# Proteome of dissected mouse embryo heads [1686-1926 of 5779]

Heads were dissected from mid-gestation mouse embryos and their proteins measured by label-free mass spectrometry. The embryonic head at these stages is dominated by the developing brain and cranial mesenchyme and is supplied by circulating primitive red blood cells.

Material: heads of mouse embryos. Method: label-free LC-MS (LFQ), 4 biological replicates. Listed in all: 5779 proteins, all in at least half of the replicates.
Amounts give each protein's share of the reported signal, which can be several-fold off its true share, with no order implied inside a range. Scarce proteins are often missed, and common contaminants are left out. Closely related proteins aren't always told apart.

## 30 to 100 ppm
Aaas; Aacs; Acat1; Acot7; Acsl3; Actn2; Actr1b; Adpgk; Aldh16a1; Aldh1a2; Apool; Arf5; Arg1; Arid3a; Asph; Atp13a1; Atp6v1g1; Bax; Bcam; Bccip; Bptf; Brat1; Brd3; Capn2; Ccdc124; Ccnb1; Cd2ap; Cenpf.
Chaf1a; Chaf1b; Clptm1; Clpx; Clta; Cnot9; Cops8; Cpox; Crkl; Csk; Ctsb; Cwc15; Cxadr; Cyb5b; Cyrib; Dcaf7; Dctpp1; Ddi2; Ddx50; Ddx54; Denr; Dhrs4; Dhx37; Dido1; Dimt1; Dna2; Dnajb1; Dnajb11.
Dnmt3a; Dnttip2; Dynlt1; Efhd2; Ehd4; Eif2b1; Eif4g3; Emc1; Emilin1; Erc1; Esf1; Exosc6; Exosc7; Exosc8; Exosc9; Faf1; Faf2; FAM120A; Fam162a; Fam98a; Fbxo30; Fbxw8; Fip1l1; Flii; Fmr1; Fth1; Fto; gag-pol.
Gapvd1; Gar1; Gls; Gna11; Gng5; Gnl1; Gpx3; Grsf1; Gsk3b; Gtf3c3; Gyg1; Hbs1l; Hdac6; Herc4; Hmgn5; Ilk; Ilkap; Iqgap2; Ivd; Kif23; Kif3b; Kifc1; Klhdc4; Kpna4; Krr1; Leo1; Letm1; Lsm7.
Luzp1; M6pr; Mad1l1; Maged2; Mak16; Maoa; Map2k6; Mdc1; Mettl16; Mfap1b/Mfap1a; Mia3; mKIAA0687; Mkln1; Mms19; Morf4l2; Mrfap1; Mrpl39; Mrps30; Mtor; Mtr; Myl2; Myo5a; Ncam1; Ncoa5; Ndufa13; Nhp2; Nid1; Nif3l1.
Nit2; Nol11; Nol9; Nomo1; Nop9; Nrbp1; Nudcd1; Nudcd2; Nudt11/Nudt10; Nxn; Ogfr; Otud4; Paf1; Paip1; Pald1; Papss1; Pc; Pdcd4; Pdcd6; Pdcl3; Pdlim7; Pdxdc1; Pfdn4; Pgam5; Pgp; Phax; Phrf1; Pin4.
Pkn2; Pnpt1; Pold3; Pole; Por; Ppm1b; Ppme1; Ppp1cc; Ppp1r8; Ppp4r2; Prim1; Prkaca; Prp4k; Prpf38a; Prrc2b; Psmd9; Psme4; Ptcd3; Ptpn1; Rab1b; Rbm15; Rbm19; Rbm27; Rbm28; Rbm4; Rbp4; Rbpj; Rexo4.
Rpp30; RtcA; Rtn1; Sbds; Sdhc; Sec24b; Sephs1; Serpinb6; Sgpl1; Shank3; Skic8; Slc16a3; Smndc1; Smpd4; Snrpb2; Sri; Ssr4; Stau1; Stx8; Swap70; Timeless; Tiprl; Tm9sf2; Tma7; Tmem214; Tmem33; Tmod3; Trim33.
Trmt2a; Twf2; Txndc17; Ube2z; Ubxn7; Ufd1; Uqcrq; Vamp3; Vps4b; Vta1; Wdr46; Wnk1; Xab2; Ykt6; Ylpm1; Zmynd8; Zscan21.